**I79_009102 (Tetratricopeptide repeat protein 27) in Cricetulus griseus**

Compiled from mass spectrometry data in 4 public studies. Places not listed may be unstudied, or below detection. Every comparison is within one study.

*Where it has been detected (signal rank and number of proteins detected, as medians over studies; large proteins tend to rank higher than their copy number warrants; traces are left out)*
* CHO-K1 cells | no. 1300 of 4400 (3 studies, 970 to 2000)
* V79 cells | no. 1500 of 2200 (1 study)
* CHO-K1GS cells | no. 2700 of 4700 (1 study)